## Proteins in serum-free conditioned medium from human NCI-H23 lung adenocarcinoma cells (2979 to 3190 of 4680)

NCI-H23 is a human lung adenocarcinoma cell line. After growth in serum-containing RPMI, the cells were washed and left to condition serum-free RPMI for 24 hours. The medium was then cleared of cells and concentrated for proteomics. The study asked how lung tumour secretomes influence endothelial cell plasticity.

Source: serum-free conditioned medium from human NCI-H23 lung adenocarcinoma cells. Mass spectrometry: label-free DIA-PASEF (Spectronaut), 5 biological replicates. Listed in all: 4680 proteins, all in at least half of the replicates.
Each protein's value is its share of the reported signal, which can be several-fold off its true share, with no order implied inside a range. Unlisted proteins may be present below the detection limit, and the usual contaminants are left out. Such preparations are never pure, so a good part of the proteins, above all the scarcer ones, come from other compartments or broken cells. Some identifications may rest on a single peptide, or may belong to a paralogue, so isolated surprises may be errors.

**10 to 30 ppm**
ADGRE5 (Adhesion G protein-coupled receptor E5): annotated in: cell membrane and secreted; ADGRL1 (Adhesion G protein-coupled receptor L1): annotated in: cell membrane and cell projection; AFF4 (AF4/FMR2 family member 4): annotated in: nucleus and chromosome; AGO1 (Protein argonaute-1): annotated in: cytoplasm and p-body; AMZ2 (Archaemetzincin-2); ANXA11 (Annexin A11): annotated in: cytoplasm and melanosome; AP3B1 (AP-3 complex subunit beta-1): annotated in: cytoplasmic vesicle and clathrin-coated vesicle membrane; ARRB1 (Beta-arrestin-1): annotated in: cytoplasm and nucleus; ATL3 (Atlastin-3): annotated in: endoplasmic reticulum; ATP2B4 (Plasma membrane calcium-transporting ATPase 4): annotated in: cell membrane and cell projection; ATXN3 (Ataxin-3): annotated in: nucleus and lysosome; B4GALT4 (Beta-1,4-galactosyltransferase 4): annotated in: Golgi and secreted; BANF1 (Barrier-to-autointegration factor): annotated in: nucleus and chromosome; BCL2L13 (Bcl-2-like protein 13): annotated in: mitochondrion and nucleus; BET1 (BET1 homolog): annotated in: endoplasmic reticulum and Golgi; BPGM (Bisphosphoglycerate mutase); BPHL (Serine hydrolase BPHL): annotated in: mitochondrion; BRD4 (Bromodomain-containing protein 4): annotated in: nucleus and chromosome; BRD8 (Bromodomain-containing protein 8): annotated in: nucleus; C15orf40 (UPF0235 protein C15orf40).
C1QL1 (C1q-related factor): annotated in: secreted; CASK (Peripheral plasma membrane protein CASK): annotated in: nucleus and cytoplasm; CCDC137 (Coiled-coil domain-containing protein 137): annotated in: chromosome; CCDC22 (Coiled-coil domain-containing protein 22): annotated in: endosome and cytoplasm; CCDC93 (Coiled-coil domain-containing protein 93): annotated in: early endosome; CEBPZ (CCAAT/enhancer-binding protein zeta): annotated in: nucleus; CFAP298 (Cilia- and flagella-associated protein 298): annotated in: cytoplasm and cytoskeleton; CFD (Complement factor D): annotated in: secreted; CHAC2 (Glutathione-specific gamma-glutamylcyclotransferase 2): annotated in: cytoplasm and cytosol; CIAO2A (Cytosolic iron-sulfur assembly component 2A): annotated in: cytoplasm; CIP2A (Protein CIP2A): annotated in: cytoplasm and chromosome; CKAP2L (Cytoskeleton-associated protein 2-like): annotated in: cytoplasm and cytoskeleton; CMC1 (COX assembly mitochondrial protein homolog): annotated in: mitochondrion; CMC4 (Cx9C motif-containing protein 4): annotated in: mitochondrion; CNOT9 (CCR4-NOT transcription complex subunit 9): annotated in: nucleus and cytoplasm; COASY (Bifunctional coenzyme A synthase): annotated in: cytoplasm and mitochondrion; CRAT (Carnitine O-acetyltransferase): annotated in: endoplasmic reticulum and peroxisome; CRIP2 (Cysteine-rich protein 2); CTNND1 (Catenin delta-1): annotated in: cell junction and adherens junction; DCAF11 (DDB1- and CUL4-associated factor 11).
DDRGK1 (DDRGK domain-containing protein 1): annotated in: endoplasmic reticulum; DECR1 (2,4-dienoyl-CoA reductase [(3E)-enoyl-CoA-producing], mitochondrial): annotated in: mitochondrion; DHX29 (ATP-dependent RNA helicase DHX29): annotated in: cytoplasm; DNAJB4 (DnaJ homolog subfamily B member 4): annotated in: cytoplasm and cell membrane; DNM1 (Dynamin-1): annotated in: cell membrane and membrane; DYNLT1 (Dynein light chain Tctex-type 1): annotated in: Golgi and cytoplasm; EHBP1L1 (EH domain-binding protein 1-like protein 1): annotated in: endosome; ENPP2 (Autotaxin): annotated in: secreted; EOGT (EGF domain-specific O-linked N-acetylglucosamine transferase): annotated in: endoplasmic reticulum; ESF1 (ESF1 homolog): annotated in: nucleus and nucleolus; ETHE1 (Persulfide dioxygenase ETHE1, mitochondrial): annotated in: cytoplasm and nucleus; EXOC1 (Exocyst complex component 1): annotated in: midbody and midbody ring; EXOC8 (Exocyst complex component 8): annotated in: cytoplasm and perinuclear region; EXOSC10 (Exosome complex component 10): annotated in: cytoplasm and nucleus; EYA3 (Protein phosphatase EYA3): annotated in: cytoplasm and nucleus; F13A1 (Coagulation factor XIII A chain): annotated in: cytoplasm and secreted; FADD (FAS-associated death domain protein): annotated in: cytoplasm; FAHD1 (Oxaloacetate tautomerase FAHD1, mitochondrial): annotated in: mitochondrion and cytoplasm; FAM98B (Protein FAM98B): annotated in: nucleus and cytoplasm; FBN1 (Fibrillin-1): annotated in: secreted and extracellular space.
FGFR1 (Fibroblast growth factor receptor 1): annotated in: cell membrane and nucleus; FGFRL1 (Fibroblast growth factor receptor-like 1): annotated in: membrane; FLAD1 (FAD synthase): annotated in: mitochondrion and cytoplasm; FUT8 (Alpha-(1,6)-fucosyltransferase): annotated in: Golgi; GID8 (Glucose-induced degradation protein 8 homolog): annotated in: cytoplasm and nucleus; GIT1 (ARF GTPase-activating protein GIT1): annotated in: cytoplasm and synapse; GLCE (D-glucuronyl C5-epimerase): annotated in: Golgi; GLRX (Glutaredoxin-1): annotated in: cytoplasm; GNAQ (Guanine nucleotide-binding protein G(q) subunit alpha): annotated in: cell membrane and Golgi; GOLM2 (Protein GOLM2): annotated in: membrane; GOPC (Golgi-associated PDZ and coiled-coil motif-containing protein): annotated in: cytoplasm and Golgi; GTF2E1 (General transcription factor IIE subunit 1): annotated in: nucleus; GTF3C4 (General transcription factor 3C polypeptide 4): annotated in: nucleus; HDHD2 (Haloacid dehalogenase-like hydrolase domain-containing protein 2); HEATR1 (HEAT repeat-containing protein 1): annotated in: nucleus and nucleolus; HMOX2 (Heme oxygenase 2): annotated in: microsome membrane and endoplasmic reticulum; HPF1 (Histone PARylation factor 1): annotated in: chromosome and nucleus; HTRA1 (Serine protease HTRA1): annotated in: cell membrane and secreted; INTS9 (Integrator complex subunit 9): annotated in: nucleus and cytoplasm; IQGAP2 (Ras GTPase-activating-like protein IQGAP2).
ITGB5 (Integrin beta-5): annotated in: cell membrane; JUP (Junction plakoglobin): annotated in: cell junction and adherens junction; KIFC1 (Kinesin-like protein KIFC1): annotated in: nucleus and cytoplasm; KIRREL1 (Kin of IRRE-like protein 1): annotated in: cell membrane; LAMC2 (Laminin subunit gamma-2): annotated in: secreted and extracellular space; LAMTOR1 (Ragulator complex protein LAMTOR1): annotated in: lysosome and late endosome membrane; LANCL2 (LanC-like protein 2): annotated in: nucleus and cytoplasm; LCP1 (Plastin-2): annotated in: cytoplasm and cytoskeleton; LETM1 (Mitochondrial proton/calcium exchanger protein): annotated in: mitochondrion; LIG1 (DNA ligase 1): annotated in: nucleus; LLPH (Protein LLP homolog): annotated in: nucleus and nucleolus; LMO7 (LIM domain only protein 7); LUC7L3 (Luc7-like protein 3): annotated in: nucleus; LYAR (Cell growth-regulating nucleolar protein): annotated in: nucleus and nucleolus; MANEAL (Glycoprotein endo-alpha-1,2-mannosidase-like protein): annotated in: Golgi; MAP7 (Ensconsin): annotated in: cytoplasm and perinuclear region; MAPRE2 (Microtubule-associated protein RP/EB family member 2): annotated in: cytoplasm and cytoskeleton; MAPRE3 (Microtubule-associated protein RP/EB family member 3): annotated in: cytoplasm and cytoskeleton; MAVS (Mitochondrial antiviral-signaling protein): annotated in: mitochondrion and peroxisome; MEA1 (Male-enhanced antigen 1).
MED20 (Mediator of RNA polymerase II transcription subunit 20): annotated in: nucleus; METRN (Meteorin): annotated in: secreted; MFAP2 (Microfibrillar-associated protein 2): annotated in: secreted and extracellular space; MINK1 (Misshapen-like kinase 1): annotated in: cytoplasm and postsynaptic density; MMP2 (72 kDa type IV collagenase): annotated in: secreted and extracellular space; MMP9 (Matrix metalloproteinase-9): annotated in: secreted and extracellular space; MON2 (Protein MON2 homolog): annotated in: early endosome membrane; MPRIP (Myosin phosphatase Rho-interacting protein): annotated in: cytoplasm and cytoskeleton; MPST (3-mercaptopyruvate sulfurtransferase): annotated in: cytoplasm and mitochondrion; MTHFS (5-formyltetrahydrofolate cyclo-ligase): annotated in: cytoplasm; MYPN (Myopalladin): annotated in: cytoplasm and nucleus; NADK2 (NAD kinase 2, mitochondrial): annotated in: mitochondrion; NAGPA (N-acetylglucosamine-1-phosphodiester alpha-N-acetylglucosaminidase): annotated in: Golgi; NEDD4 (E3 ubiquitin-protein ligase NEDD4): annotated in: cytoplasm and nucleus; NES (Nestin); NHEJ1 (Non-homologous end-joining factor 1): annotated in: nucleus and chromosome; NID1 (Nidogen-1): annotated in: secreted and extracellular space; NMRAL1 (NmrA-like family domain-containing protein 1): annotated in: cytoplasm and perinuclear region; NOL10 (Nucleolar protein 10): annotated in: nucleus and nucleolus; NRF1 (Nuclear respiratory factor 1): annotated in: nucleus.
NT5C3A (Cytosolic 5'-nucleotidase 3A): annotated in: cytoplasm and endoplasmic reticulum; NUP43 (Nucleoporin Nup43): annotated in: chromosome and centromere; NUP54 (Nucleoporin p54): annotated in: nucleus and nuclear pore complex; OCRL (Inositol polyphosphate 5-phosphatase OCRL): annotated in: cytoplasmic vesicle and phagosome membrane; OLFML2A (Olfactomedin-like protein 2A): annotated in: secreted; PAPOLA (Poly(A) polymerase alpha): annotated in: cytoplasm and nucleus; PCBD2 (Pterin-4-alpha-carbinolamine dehydratase 2); PCYT1A (Choline-phosphate cytidylyltransferase A): annotated in: cytoplasm and cytosol; PDCD4 (Programmed cell death protein 4): annotated in: nucleus and cytoplasm; PDHA2 (Pyruvate dehydrogenase E1 component subunit alpha, testis-specific form, mitochondrial): annotated in: mitochondrion; PNN (Pinin): annotated in: nucleus and cell junction; POMGNT1 (Protein O-linked-mannose beta-1,2-N-acetylglucosaminyltransferase 1): annotated in: Golgi; PPM1L (Protein phosphatase 1L): annotated in: membrane; PPP1R10 (Serine/threonine-protein phosphatase 1 regulatory subunit 10): annotated in: nucleus and chromosome; PPP4R2 (Serine/threonine-protein phosphatase 4 regulatory subunit 2): annotated in: cytoplasm and cytoskeleton; PPP4R3A (Serine/threonine-protein phosphatase 4 regulatory subunit 3A): annotated in: cytoplasm and cytoskeleton; PRG4 (Proteoglycan 4): annotated in: secreted; PRIM1 (DNA primase small subunit); PRP4K (Serine/threonine-protein kinase PRP4 homolog): annotated in: nucleus and chromosome; PTGES2 (Prostaglandin E synthase 2): annotated in: Golgi and cytoplasm.
PTP4A1 (Protein tyrosine phosphatase type IVA 1): annotated in: cell membrane and early endosome; PTPN23 (Tyrosine-protein phosphatase non-receptor type 23): annotated in: nucleus and cytoplasm; PUM1 (Pumilio homolog 1): annotated in: cytoplasm and p-body; PUM2 (Pumilio homolog 2): annotated in: cytoplasm and cytoplasmic granule; RAB3GAP2 (Rab3 GTPase-activating protein non-catalytic subunit): annotated in: cytoplasm and endoplasmic reticulum; RAB5B (Ras-related protein Rab-5B): annotated in: cell membrane and early endosome membrane; RABEP1 (Rab GTPase-binding effector protein 1): annotated in: cytoplasm and early endosome; RANBP10 (Ran-binding protein 10): annotated in: cytoplasm and cytosol; RAPH1 (Ras-associated and pleckstrin homology domains-containing protein 1): annotated in: cell membrane and cell projection; RBBP6 (E3 ubiquitin-protein ligase RBBP6): annotated in: nucleus and nucleolus; RBM12B (RNA-binding protein 12B); RBM33 (RNA-binding protein 33): annotated in: nucleus and cytoplasm; RELCH (RAB11-binding protein RELCH): annotated in: recycling endosome and Golgi; RETREG3 (Reticulophagy regulator 3): annotated in: endoplasmic reticulum; RIF1 (Telomere-associated protein RIF1): annotated in: nucleus and chromosome; RNF113A (E3 ubiquitin-protein ligase RNF113A): annotated in: nucleus; RSRC1 (Serine/Arginine-related protein 53): annotated in: nucleus and cytoplasm; RTN4R (Reticulon-4 receptor): annotated in: cell membrane and membrane raft; RWDD1 (RWD domain-containing protein 1); SCYL1 (N-terminal kinase-like protein): annotated in: cytoplasm and cytoskeleton.
SCYL2 (SCY1-like protein 2): annotated in: cytoplasmic vesicle and clathrin-coated vesicle; SDK1 (Protein sidekick-1): annotated in: cell membrane and synapse; SECTM1 (Secreted and transmembrane protein 1): annotated in: cell membrane and secreted; SERPINB7 (Serpin B7): annotated in: cytoplasm; SGSH (N-sulphoglucosamine sulphohydrolase): annotated in: lysosome; SH3KBP1 (SH3 domain-containing kinase-binding protein 1): annotated in: cytoplasm and cytoskeleton; SIL1 (Nucleotide exchange factor SIL1): annotated in: endoplasmic reticulum; SLC27A4 (Long-chain fatty acid transport protein 4): annotated in: endoplasmic reticulum; SLC4A2 (Anion exchange protein 2): annotated in: apical cell membrane and basolateral cell membrane; SMCHD1 (Structural maintenance of chromosomes flexible hinge domain-containing protein 1): annotated in: chromosome; SNAP29 (Synaptosomal-associated protein 29): annotated in: cytoplasm and Golgi; SORL1 (Sortilin-related receptor): annotated in: Golgi and endosome membrane; SPECC1L (Cytospin-A): annotated in: cytoplasm and cytoskeleton; SPRY4 (Protein sprouty homolog 4): annotated in: cytoplasm and cell projection; STAG1 (Cohesin subunit SA-1): annotated in: nucleus and chromosome; STAG2 (Cohesin subunit SA-2): annotated in: nucleus and chromosome; STAT6 (Signal transducer and activator of transcription 6): annotated in: cytoplasm and nucleus; STEEP1 (STING ER exit protein): annotated in: cytoplasm and endoplasmic reticulum; STOM (Stomatin): annotated in: cell membrane and cytoplasm; STX6 (Syntaxin-6): annotated in: Golgi and recycling endosome membrane.
SUCLA2 (Succinate--CoA ligase [ADP-forming] subunit beta, mitochondrial): annotated in: mitochondrion; SUPV3L1 (ATP-dependent RNA helicase SUPV3L1, mitochondrial): annotated in: nucleus and mitochondrion; TANK (TRAF family member-associated NF-kappa-B activator): annotated in: cytoplasm; TBCE (Tubulin-specific chaperone E): annotated in: cytoplasm and cytoskeleton; TCEAL4 (Transcription elongation factor A protein-like 4): annotated in: nucleus; TLN2 (Talin-2): annotated in: cytoplasm and cell junction; TM9SF3 (Transmembrane 9 superfamily member 3): annotated in: membrane; TMX1 (Thioredoxin-related transmembrane protein 1): annotated in: endoplasmic reticulum and mitochondrion; TOM1L1 (TOM1-like protein 1): annotated in: Golgi and endosome membrane; TONSL (Tonsoku-like protein): annotated in: nucleus and chromosome; TOX4 (TOX high mobility group box family member 4): annotated in: nucleus and chromosome; TRA2B (Transformer-2 protein homolog beta): annotated in: nucleus; TRIP4 (Activating signal cointegrator 1): annotated in: nucleus and cytoplasm; TSC22D1 (TSC22 domain family protein 1): annotated in: cytoplasm and nucleus; TSPAN14 (Tetraspanin-14): annotated in: cell membrane; TSPAN6 (Tetraspanin-6): annotated in: membrane; TXNL4A (Thioredoxin-like protein 4A): annotated in: nucleus; UBE3C (Ubiquitin-protein ligase E3C); UBL7 (Ubiquitin-like protein 7); UPF3B (Regulator of nonsense transcripts 3B): annotated in: nucleus and cytoplasm.
UQCRC1 (Cytochrome b-c1 complex subunit 1, mitochondrial): annotated in: mitochondrion; UTP20 (Small subunit processome component 20 homolog): annotated in: nucleus and nucleolus; UXS1 (UDP-glucuronic acid decarboxylase 1): annotated in: Golgi; VAC14 (Protein VAC14 homolog): annotated in: endosome membrane and microsome membrane; VPS4A (Vacuolar protein sorting-associated protein 4A): annotated in: late endosome membrane and midbody; WASHC5 (WASH complex subunit 5): annotated in: cytoplasm and cytosol; WTAP (Pre-mRNA-splicing regulator WTAP): annotated in: nucleus and nucleoplasm; ZC3HAV1 (Zinc finger CCCH-type antiviral protein 1): annotated in: cytoplasm and nucleus; ZC3HC1 (Zinc finger C3HC-type protein 1): annotated in: nucleus; ZFYVE16 (Zinc finger FYVE domain-containing protein 16): annotated in: cytoplasm and early endosome membrane; ZMYND8 (MYND-type zinc finger-containing chromatin reader ZMYND8): annotated in: nucleus and chromosome; ZRANB2 (Zinc finger Ran-binding domain-containing protein 2): annotated in: nucleus.